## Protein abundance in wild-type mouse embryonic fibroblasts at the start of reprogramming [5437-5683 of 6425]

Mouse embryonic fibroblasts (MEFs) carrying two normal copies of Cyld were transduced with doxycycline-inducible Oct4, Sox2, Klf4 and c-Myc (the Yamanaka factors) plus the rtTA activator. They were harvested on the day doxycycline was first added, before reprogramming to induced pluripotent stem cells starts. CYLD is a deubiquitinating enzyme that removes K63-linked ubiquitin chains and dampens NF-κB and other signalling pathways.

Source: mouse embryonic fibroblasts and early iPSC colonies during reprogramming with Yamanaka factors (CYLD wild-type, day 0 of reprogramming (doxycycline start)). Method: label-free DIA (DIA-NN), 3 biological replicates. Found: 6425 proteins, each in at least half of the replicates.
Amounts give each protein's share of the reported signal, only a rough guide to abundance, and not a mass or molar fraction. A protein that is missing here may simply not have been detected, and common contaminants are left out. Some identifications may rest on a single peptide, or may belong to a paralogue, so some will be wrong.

5437. Trmu, Mitochondrial tRNA-specific 2-thiouridylase 1 [Q9DAT5] — 9.6 ppm
5438. Slc25a15, Mitochondrial ornithine transporter 1 [Q9WVD5] — 9.5 ppm
5439. Il10rb, Interleukin-10 receptor subunit beta [Q61190] — 9.5 ppm
5440. Rlf, Rearranged L-myc fusion sequence [A2A7F4] — 9.5 ppm
5441. Thap12, 52 kDa repressor of the inhibitor of the protein kinase [Q9CUX1] — 9.5 ppm
5442. Mepce, 7SK snRNA methylphosphate capping enzyme [Q8K3A9] — 9.5 ppm
5443. Lrrc8a, Volume-regulated anion channel subunit LRRC8A [Q80WG5] — 9.5 ppm
5444. Kbtbd2, Kelch repeat and BTB domain-containing protein 2 [G3X9X1] — 9.5 ppm
5445. Kdm1b, Lysine-specific histone demethylase 1B [Q8CIG3] — 9.5 ppm
5446. Zmym5/Zmym2, Zinc finger MYM-type protein 5 [Q3U2E2] — 9.5 ppm
5447. Eef2k, Eukaryotic elongation factor 2 kinase [O08796] — 9.5 ppm
5448. Ttc27, Tetratricopeptide repeat protein 27 [Q8CD92] — 9.5 ppm
5449. Snap23, Synaptosomal-associated protein 23 [O09044] — 9.5 ppm
5450. Gtf2h3, General transcription factor IIH subunit 3 [Q8VD76] — 9.5 ppm
5451. Snx18, Sorting nexin-18 [Q91ZR2] — 9.5 ppm
5452. Ubl5, Ubiquitin-like protein 5 [Q9EPV8] — 9.5 ppm
5453. Mad2l1bp, MAD2L1-binding protein [Q9DCX1] — 9.4 ppm
5454. Tecpr1, Tectonin beta-propeller repeat-containing protein 1 [Q80VP0] — 9.4 ppm
5455. Taf1, Transcription initiation factor TFIID subunit 1 [Q80UV9] — 9.4 ppm
5456. Trpv4, Transient receptor potential cation channel subfamily V member 4 [Q9EPK8] — 9.4 ppm
5457. Yju2, Splicing factor YJU2 [Q9D6J3] — 9.4 ppm
5458. Ankhd1, Ankyrin repeat and KH domain-containing 1 [E9PUR0] — 9.4 ppm
5459. Tsc1, Hamartin [Q9EP53] — 9.4 ppm
5460. Scarb1, Scavenger receptor class B member 1 [Q61009] — 9.4 ppm
5461. Usp16, Ubiquitin carboxyl-terminal hydrolase 16 [Q99LG0] — 9.4 ppm
5462. Pxylp1, 2-phosphoxylose phosphatase 1 [Q8BHA9] — 9.4 ppm
5463. Arhgap42, Rho GTPase-activating protein 42 [B2RQE8] — 9.4 ppm
5464. Baiap2l1, BAR/IMD domain-containing adapter protein 2-like 1 [Q9DBJ3] — 9.4 ppm
5465. Hyal2, Hyaluronidase-2 [O35632] — 9.4 ppm
5466. Acot1/Acot2, Acyl-coenzyme A thioesterase 1 [O55137] — 9.4 ppm
5467. Usp46, Ubiquitin carboxyl-terminal hydrolase 46 [P62069] — 9.4 ppm
5468. Rbsn, Rabenosyn-5 [Q80Y56] — 9.4 ppm
5469. Stard7, StAR-related lipid transfer protein 7, mitochondrial [Q8R1R3] — 9.4 ppm
5470. Cep131, Centrosomal protein of 131 kDa [Q62036] — 9.4 ppm
5471. Taf5l, TAF5-like RNA polymerase II p300/CBP-associated factor-associated factor 65 kDa subunit 5L [Q91WQ5] — 9.4 ppm
5472. Camk1d, Calcium/calmodulin-dependent protein kinase type 1D [Q8BW96] — 9.4 ppm
5473. Mthfsd, Methenyltetrahydrofolate synthase domain-containing protein [Q3URQ7] — 9.3 ppm
5474. Arnt, Aryl hydrocarbon receptor nuclear translocator [P53762] — 9.3 ppm
5475. Rab32, Ras-related protein Rab-32 [Q9CZE3] — 9.3 ppm
5476. Psen2, Presenilin-2 [Q61144] — 9.3 ppm
5477. Krtcap2, Dolichyl-diphosphooligosaccharide--protein glycosyltransferase subunit KCP2 [Q5RL79] — 9.3 ppm
5478. Mcrip1, Mapk-regulated corepressor-interacting protein 1 [Q3UGS4] — 9.3 ppm
5479. Kank1, KN motif and ankyrin repeat domains 1 [E9Q238] — 9.3 ppm
5480. Utp23, rRNA-processing protein UTP23 homolog [Q9CX11] — 9.3 ppm
5481. Fbxo22, F-box only protein 22 [Q78JE5] — 9.3 ppm
5482. Smyd3, Histone-lysine N-methyltransferase SMYD3 [Q9CWR2] — 9.3 ppm
5483. Marf1, Meiosis regulator and mRNA stability factor 1 [Q8BJ34] — 9.3 ppm
5484. Nkap, NF-kappa-B-activating protein [Q9D0F4] — 9.3 ppm
5485. Mapkap1, Target of rapamycin complex 2 subunit MAPKAP1 [Q8BKH7] — 9.2 ppm
5486. Fhip2b, FHF complex subunit HOOK-interacting protein 2B [Q80YR2] — 9.2 ppm
5487. Lsm2, U6 snRNA-associated Sm-like protein LSm2 [O35900] — 9.2 ppm
5488. Pfdn4, Prefoldin subunit 4 [Q3UWL8] — 9.2 ppm
5489. Thnsl1, Threonine synthase-like 1 [Q8BH55] — 9.2 ppm
5490. Amd2/Amd1, S-adenosylmethionine decarboxylase proenzyme 2 [D3Z6H8] — 9.2 ppm
5491. Stat5b, Signal transducer and activator of transcription 5B [P42232] — 9.2 ppm
5492. Arhgef28, Rho guanine nucleotide exchange factor 28 [P97433] — 9.2 ppm
5493. Taf2, Transcription initiation factor TFIID subunit 2 [Q8C176] — 9.2 ppm
5494. Vamp4, Vesicle-associated membrane protein 4 [O70480] — 9.2 ppm
5495. Rpe, Ribulose-phosphate 3-epimerase [Q8VEE0] — 9.2 ppm
5496. Ash1l, Histone-lysine N-methyltransferase ASH1L [Q99MY8] — 9.2 ppm
5497. Tmem186, Transmembrane protein 186 [Q9CR76] — 9.2 ppm
5498. Dennd5a, DENN domain-containing protein 5A [Q6PAL8] — 9.2 ppm
5499. Mrpl19, Large ribosomal subunit protein bL19m [Q9D338] — 9.2 ppm
5500. Mfn1, Mitofusin-1 [Q811U4] — 9.2 ppm
5501. Rbmx2, RNA-binding motif protein, X-linked 2 [Q8R0F5] — 9.2 ppm
5502. Ripk2, Receptor-interacting serine/threonine-protein kinase 2 [P58801] — 9.2 ppm
5503. Pou2f1, POU domain, class 2, transcription factor 1 [P25425] — 9.2 ppm
5504. Adat1, tRNA-specific adenosine deaminase 1 [Q9JHI2] — 9.2 ppm
5505. Rtkn, Rhotekin [Q8C6B2] — 9.1 ppm
5506. Rgn, Regucalcin [Q64374] — 9.1 ppm
5507. Gpr107, Protein GPR107 [Q8BUV8] — 9.1 ppm
5508. Sdhaf1, Succinate dehydrogenase assembly factor 1, mitochondrial [Q3U276] — 9.1 ppm
5509. Morc4, MORC family CW-type zinc finger protein 4 [Q8BMD7] — 9.1 ppm
5510. Helq, Helicase POLQ-like [Q2VPA6] — 9.1 ppm
5511. Rfk, Riboflavin kinase [Q8CFV9] — 9.1 ppm
5512. Txndc15, Thioredoxin domain-containing protein 15 [Q6P6J9] — 9.1 ppm
5513. Actr8, Actin-related protein 8 [Q8R2S9] — 9.1 ppm
5514. Krit1, Krev interaction trapped protein 1 [Q6S5J6] — 9.1 ppm
5515. Gemin2, Gem-associated protein 2 [Q9CQQ4] — 9.1 ppm
5516. Cnot7, CCR4-NOT transcription complex subunit 7 [Q60809] — 9.1 ppm
5517. Supt20h, Transcription factor SPT20 homolog [Q7TT00] — 9 ppm
5518. Haus4, HAUS augmin-like complex subunit 4 [Q8BFT2] — 9 ppm
5519. Usp33, Ubiquitin carboxyl-terminal hydrolase 33 [Q8R5K2] — 9 ppm
5520. Mageh1, Melanoma-associated antigen H1 [Q9NWG9] — 9 ppm
5521. Ubtd2, Ubiquitin domain-containing protein 2 [Q6PGH0] — 9 ppm
5522. Pcdhga4, Protocadherin gamma-A4 [Q91XY4] — 9 ppm
5523. Taf6l, TAF6-like RNA polymerase II p300/CBP-associated factor-associated factor 65 kDa subunit 6L [Q8R2K4] — 9 ppm
5524. Pex10, Peroxisome biogenesis factor 10 [B1AUE5] — 9 ppm
5525. Fbxo38, F-box only protein 38 [Q8BMI0] — 9 ppm
5526. Mtmr3, Phosphatidylinositol-3,5-bisphosphate 3-phosphatase MTMR3 [Q8K296] — 9 ppm
5527. Ccm2, Cerebral cavernous malformations protein 2 homolog [Q8K2Y9] — 9 ppm
5528. Fam20b, Glycosaminoglycan xylosylkinase [Q8VCS3] — 9 ppm
5529. Cd38, ADP-ribosyl cyclase/cyclic ADP-ribose hydrolase 1 [P56528] — 8.9 ppm
5530. Rhobtb3, Rho-related BTB domain-containing protein 3 [Q9CTN4] — 8.9 ppm
5531. Arhgef11, Rho guanine nucleotide exchange factor (GEF) 11 [Q68FM7] — 8.9 ppm
5532. Aig1, Androgen-induced gene 1 protein [Q9D8B1] — 8.9 ppm
5533. Tnmd, Tenomodulin [Q9EP64] — 8.9 ppm
5534. Gpr89, Golgi pH regulator [Q8BS95] — 8.9 ppm
5535. Lgals3bp, Galectin-3-binding protein [Q07797] — 8.9 ppm
5536. Chmp7, Charged multivesicular body protein 7 [Q8R1T1] — 8.9 ppm
5537. Uqcc2, Ubiquinol-cytochrome c reductase complex assembly factor 2 [Q9CQY6] — 8.9 ppm
5538. Orc3, Origin recognition complex subunit 3 [Q9JK30] — 8.9 ppm
5539. Smc1b, Structural maintenance of chromosomes protein 1B [Q920F6] — 8.9 ppm
5540. Alkbh3, Alpha-ketoglutarate-dependent dioxygenase alkB homolog 3 [Q8K1E6] — 8.9 ppm
5541. Tbc1d13, TBC1 domain family member 13 [Q8R3D1] — 8.9 ppm
5542. Itfg1, T-cell immunomodulatory protein [Q99KW9] — 8.9 ppm
5543. Mipep, Mitochondrial intermediate peptidase [A6H611] — 8.9 ppm
5544. Cript, Cysteine-rich PDZ-binding protein [O70333] — 8.8 ppm
5545. Arl2, ADP-ribosylation factor-like protein 2 [Q9D0J4] — 8.8 ppm
5546. Rnft1, E3 ubiquitin-protein ligase RNFT1 [Q9DCN7] — 8.8 ppm
5547. Znhit1, Zinc finger HIT domain-containing protein 1 [Q8R331] — 8.8 ppm
5548. Znf532, Zinc finger protein 532 [Q6NXK2] — 8.8 ppm
5549. Stxbp2, Syntaxin-binding protein 2 [Q64324] — 8.8 ppm
5550. Cwf19l2, CWF19-like protein 2 [Q8BG79] — 8.8 ppm
5551. Arhgef5, Rho guanine nucleotide exchange factor 5 [E9Q7D5] — 8.8 ppm
5552. Ubac1, Ubiquitin-associated domain-containing protein 1 [Q8VDI7] — 8.8 ppm
5553. Ralgapa1, Ral GTPase-activating protein subunit alpha-1 [Q6GYP7] — 8.8 ppm
5554. Mpp7, MAGUK p55 subfamily member 7 [Q8BVD5] — 8.7 ppm
5555. Arfip2, Arfaptin-2 [Q8K221] — 8.7 ppm
5556. Psmg4, Proteasome assembly chaperone 4 [P0C7N9] — 8.7 ppm
5557. Cryzl1, Quinone oxidoreductase-like protein 1 [Q921W4] — 8.7 ppm
5558. Tmem230, Transmembrane protein 230 [Q8CIB6] — 8.7 ppm
5559. Csnk1g1/Csnk1g2/Csnk1g3, Casein kinase I isoform gamma-1 [Q8BTH8] — 8.7 ppm
5560. Recql, ATP-dependent DNA helicase Q1 [Q9Z129] — 8.7 ppm
5561. Zfc3h1, Zinc finger, C3H1-type-containing [B2RT41] — 8.7 ppm
5562. Magea13, MAGE family member A13 [Q99PA7] — 8.7 ppm
5563. Nt5dc1, 5'-nucleotidase domain-containing protein 1 [Q8C5P5] — 8.7 ppm
5564. Smarcal1, SWI/SNF-related matrix-associated actin-dependent regulator of chromatin subfamily A-like protein 1 [Q8BJL0] — 8.6 ppm
5565. Entpd6, Ectonucleoside triphosphate diphosphohydrolase 6 [Q3U0P5] — 8.6 ppm
5566. Tchh, Trichohyalin [A0A0B4J1F9] — 8.6 ppm
5567. Taf8, Transcription initiation factor TFIID subunit 8 [Q9EQH4] — 8.6 ppm
5568. Zfp91, E3 ubiquitin-protein ligase ZFP91 [Q62511] — 8.6 ppm
5569. Rad18, E3 ubiquitin-protein ligase RAD18 [Q9QXK2] — 8.6 ppm
5570. Evpl, Envoplakin [Q9D952] — 8.6 ppm
5571. Kif18b, Kinesin-like protein KIF18B [Q6PFD6] — 8.6 ppm
5572. Rhpn2, Rhophilin-2 [Q8BWR8] — 8.6 ppm
5573. Rasal2, RAS protein activator-like 2 [E9PW37] — 8.5 ppm
5574. Txlng, Gamma-taxilin [Q8BHN1] — 8.5 ppm
5575. Wdr47, WD repeat-containing protein 47 [Q8CGF6] — 8.5 ppm
5576. Cdca5, Sororin [Q9CPY3] — 8.5 ppm
5577. Rsbn1, Lysine-specific demethylase 9 [Q80T69] — 8.5 ppm
5578. Znf219, Zinc finger protein 219 [Q6IQX8] — 8.5 ppm
5579. Pip4k2c, Phosphatidylinositol 5-phosphate 4-kinase type-2 gamma [Q91XU3] — 8.5 ppm
5580. Msl1, Male-specific lethal 1 homolog [Q6PDM1] — 8.5 ppm
5581. Sp2, Transcription factor Sp2 [Q9D2H6] — 8.5 ppm
5582. Amot, Angiomotin [Q8VHG2] — 8.5 ppm
5583. Akt3, RAC-gamma serine/threonine-protein kinase [Q9WUA6] — 8.5 ppm
5584. Qser1, Glutamine and serine-rich protein 1 [A0A338P6K9] — 8.5 ppm
5585. Hira, Protein HIRA [Q61666] — 8.5 ppm
5586. Efnb2, Ephrin-B2 [P52800] — 8.4 ppm
5587. Cmtr2, Cap-specific mRNA (nucleoside-2'-O-)-methyltransferase 2 [Q8BWQ4] — 8.4 ppm
5588. Spdl1, Protein Spindly [Q923A2] — 8.4 ppm
5589. Fut8, Alpha-(1,6)-fucosyltransferase [Q9WTS2] — 8.4 ppm
5590. Klhl42, Kelch-like protein 42 [Q8BFQ9] — 8.4 ppm
5591. Mid1, E3 ubiquitin-protein ligase Midline-1 [O70583] — 8.4 ppm
5592. Traf3ip2, E3 ubiquitin ligase TRAF3IP2 [Q8N7N6] — 8.4 ppm
5593. Kif14, Kinesin-like protein KIF14 [L0N7N1] — 8.4 ppm
5594. Dnajc17, DnaJ homolog subfamily C member 17 [Q91WT4] — 8.4 ppm
5595. Thyn1, Thymocyte nuclear protein 1 [Q91YJ3] — 8.4 ppm
5596. Usp25, Ubiquitin carboxyl-terminal hydrolase 25 [P57080] — 8.4 ppm
5597. Pigb, GPI alpha-1,2-mannosyltransferase 3 [Q9JJQ0] — 8.4 ppm
5598. Rgs12, Regulator of G-protein signaling 12 [Q8CGE9] — 8.4 ppm
5599. Pign, GPI ethanolamine phosphate transferase 1 [Q9R1S3] — 8.4 ppm
5600. Trmt112, Multifunctional methyltransferase subunit TRM112-like protein [Q9DCG9] — 8.4 ppm
5601. Setd7, Histone-lysine N-methyltransferase SETD7 [Q8VHL1] — 8.4 ppm
5602. Setd6, N-lysine methyltransferase SETD6 [Q9CWY3] — 8.3 ppm
5603. Tcaf1, TRPM8 channel-associated factor 1 [Q8BNE1] — 8.3 ppm
5604. Grk2, Beta-adrenergic receptor kinase 1 [Q99MK8] — 8.3 ppm
5605. Riok2, Serine/threonine-protein kinase RIO2 [Q9CQS5] — 8.3 ppm
5606. Kif16b, Kinesin-like protein KIF16B [B1AVY7] — 8.3 ppm
5607. Nfatc4, Nuclear factor of activated T-cells, cytoplasmic 4 [Q8K120] — 8.3 ppm
5608. Jade1, Protein Jade-1 [Q6ZPI0] — 8.3 ppm
5609. Adat2, tRNA-specific adenosine deaminase 2 [Q6P6J0] — 8.3 ppm
5610. Cacul1, CDK2-associated and cullin domain-containing protein 1 [Q8R0X2] — 8.3 ppm
5611. Ebf3/Ebf1, Transcription factor COE3 [O08791] — 8.3 ppm
5612. Fmc1, Protein FMC1 homolog [Q9CR13] — 8.3 ppm
5613. Gm5592, Uncharacterized protein C2orf78 homolog [Q3V0A6] — 8.3 ppm
5614. Myo9a, Unconventional myosin-IXa [Q8C170] — 8.3 ppm
5615. Sfxn2, Sideroflexin-2 [Q925N2] — 8.3 ppm
5616. Stx11, Syntaxin-11 [Q9D3G5] — 8.3 ppm
5617. Reck, Reversion-inducing cysteine-rich protein with Kazal motifs [Q9Z0J1] — 8.3 ppm
5618. Scel, Sciellin [Q9EQG3] — 8.3 ppm
5619. Rpusd2, Pseudouridylate synthase RPUSD2 [Q149F1] — 8.3 ppm
5620. Dgat1, Diacylglycerol O-acyltransferase 1 [Q9Z2A7] — 8.3 ppm
5621. Ttc21b, Tetratricopeptide repeat protein 21B [Q0HA38] — 8.3 ppm
5622. Orc1, Origin recognition complex subunit 1 [Q9Z1N2] — 8.3 ppm
5623. Dvl1, Segment polarity protein dishevelled homolog DVL-1 [P51141] — 8.2 ppm
5624. Aph1a, Gamma-secretase subunit APH-1A [Q8BVF7] — 8.2 ppm
5625. Cep43, Centrosomal protein 43 [Q66JX5] — 8.2 ppm
5626. Ajuba, LIM domain-containing protein ajuba [Q91XC0] — 8.2 ppm
5627. Ice1, Little elongation complex subunit 1 [E9Q286] — 8.2 ppm
5628. Plbd2, Putative phospholipase B-like 2 [Q3TCN2] — 8.2 ppm
5629. Ap1ar, AP1AR [E9PYF7] — 8.2 ppm
5630. Htt, Huntingtin [P42859] — 8.2 ppm
5631. Edil3, EGF-like repeat and discoidin I-like domain-containing protein 3 [O35474] — 8.2 ppm
5632. Phf23, PHD finger protein 23 [Q8BSN5] — 8.2 ppm
5633. Otulin, Ubiquitin thioesterase otulin [Q3UCV8] — 8.1 ppm
5634. Aldh6a1, Methylmalonate-semialdehyde/malonate-semialdehyde dehydrogenase [acylating], mitochondrial [Q9EQ20] — 8.1 ppm
5635. Jmjd1c, Probable JmjC domain-containing histone demethylation protein 2C [Q69ZK6] — 8.1 ppm
5636. Cd302, CD302 antigen [Q9DCG2] — 8.1 ppm
5637. Flt4, Vascular endothelial growth factor receptor 3 [P35917] — 8.1 ppm
5638. Elavl2, ELAV-like protein 2 [Q60899] — 8.1 ppm
5639. Rhoq, Rho-related GTP-binding protein RhoQ [Q8R527] — 8.1 ppm
5640. Abhd17b, Alpha/beta hydrolase domain-containing protein 17B [Q7M759] — 8.1 ppm
5641. Trappc12, Trafficking protein particle complex subunit 12 [Q8K2L8] — 8.1 ppm
5642. Fra10ac1, Protein FRA10AC1 homolog [Q8BP78] — 8.1 ppm
5643. Cabin1, Calcineurin-binding protein 1 [G3X8Q1] — 8.1 ppm
5644. Kif20b, Kinesin-like protein KIF20B [Q80WE4] — 8.1 ppm
5645. Pex6, Peroxisomal ATPase PEX6 [Q99LC9] — 8 ppm
5646. Herpud2, Homocysteine-responsive endoplasmic reticulum-resident ubiquitin-like domain member 2 protein [Q9JJC9] — 8 ppm
5647. Armcx1, Armadillo repeat-containing X-linked protein 1 [Q9CX83] — 8 ppm
5648. Ttc7b, Tetratricopeptide repeat protein 7B [E9Q6P5] — 8 ppm
5649. Prkd2, Serine/threonine-protein kinase D2 [Q8BZ03] — 8 ppm
5650. Lama2, Laminin subunit alpha-2 [Q60675] — 8 ppm
5651. Jmjd8, JmjC domain-containing protein 8 [Q3TA59] — 8 ppm
5652. Cyba, Cytochrome b-245 light chain [Q61462] — 8 ppm
5653. Znf48, Zinc finger protein 48 [Q3US17] — 8 ppm
5654. Hpf1, Histone PARylation factor 1 [Q8CFE2] — 8 ppm
5655. Mrps18c, Small ribosomal subunit protein bS18m [Q8R2L5] — 8 ppm
5656. Nynrin, Protein NYNRIN [Q5DTZ0] — 8 ppm
5657. Chpf, Chondroitin sulfate synthase 2 [Q6IQX7] — 8 ppm
5658. Gtf3c2, General transcription factor 3C polypeptide 2 [Q8BL74] — 8 ppm
5659. Tomm40l, Mitochondrial import receptor subunit TOM40B [Q9CZR3] — 8 ppm
5660. Manbal, Protein MANBAL [Q9D8X0] — 8 ppm
5661. Pla2g6, 85/88 kDa calcium-independent phospholipase A2 [P97819] — 8 ppm
5662. Calcoco1, Calcium-binding and coiled-coil domain-containing protein 1 [Q8CGU1] — 7.9 ppm
5663. Ifit1, Antiviral innate immune response effector IFIT1 [Q64282] — 7.9 ppm
5664. Pla2g15, Lysosomal phospholipase A and acyltransferase [Q8VEB4] — 7.9 ppm
5665. Rarg, Retinoic acid receptor gamma [P18911] — 7.9 ppm
5666. Med24, Mediator of RNA polymerase II transcription subunit 24 [Q99K74] — 7.9 ppm
5667. Slc25a25, Mitochondrial adenyl nucleotide antiporter SLC25A25 [A2ASZ8] — 7.9 ppm
5668. Vamp2, Vesicle-associated membrane protein 2 [P63044] — 7.9 ppm
5669. Cbx6, Chromobox protein homolog 6 [Q9DBY5] — 7.9 ppm
5670. Mtf2, Metal-response element-binding transcription factor 2 [Q02395] — 7.9 ppm
5671. Trappc3, Trafficking protein particle complex subunit 3 [O55013] — 7.9 ppm
5672. Nrf1, Nuclear respiratory factor 1 [Q9WU00] — 7.9 ppm
5673. Rnaset2a/Rnaset2b, Ribonuclease T2-A [C0HKG5] — 7.9 ppm
5674. Usf2, Upstream stimulatory factor 2 [Q64705] — 7.8 ppm
5675. Dusp12, Dual specificity protein phosphatase 12 [Q9D0T2] — 7.8 ppm
5676. Meaf6, Chromatin modification-related protein MEAF6 [Q2VPQ9] — 7.8 ppm
5677. Ibtk, Inhibitor of Bruton tyrosine kinase [Q6ZPR6] — 7.8 ppm
5678. Traf6, TNF receptor-associated factor 6 [P70196] — 7.8 ppm
5679. Ptp4a1, Protein tyrosine phosphatase type IVA 1 [Q63739] — 7.8 ppm
5680. Gtf2h1, General transcription factor IIH subunit 1 [Q9DBA9] — 7.8 ppm
5681. Isca2, Iron-sulfur cluster assembly 2 homolog, mitochondrial [Q9DCB8] — 7.8 ppm
5682. Kdm3a, Lysine-specific demethylase 3A [Q6PCM1] — 7.8 ppm
5683. Tmem176b, Transmembrane protein 176B [Q9R1Q6] — 7.8 ppm